Title: Drosophila melanogaster N-sulfoglucosamine sulfohydrolase (Sgsh)

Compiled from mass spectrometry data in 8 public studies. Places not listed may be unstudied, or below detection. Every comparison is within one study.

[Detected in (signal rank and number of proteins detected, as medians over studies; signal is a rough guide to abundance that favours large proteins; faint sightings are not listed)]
* flight muscle: no. 1400 of 2200 (1 study)
* head: no. 2900 of 5800 (2 studies, 1900 to 3800)
* S2R+ cells: no. 2500 of 4200 (1 study)
* testis: no. 3600 of 5700 (1 study)
* prepupa: no. 4200 of 6900 (1 study)

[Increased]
* POLγ exonuclease-deficient mtDNA mutator vs tamas wild-type control, in fat body of third instar Drosophila melanogaster larvae: 1.8× (n=4)
* POLγ exonuclease-deficient mtDNA mutator vs tamas wild-type control, in whole third instar Drosophila melanogaster larvae: 1.7× (n=4)

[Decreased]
* salm knockdown vs wild type, in indirect flight muscles of adult Drosophila melanogaster: 1.5× (n=2)
* heterozygous dilp1 mutation vs mtDNA mutator alone, in whole third instar Drosophila melanogaster larvae: 1.9× (n=4)
* heterozygous tim14 mutation vs mtDNA mutator alone, in whole third instar Drosophila melanogaster larvae: 1.6× (n=4)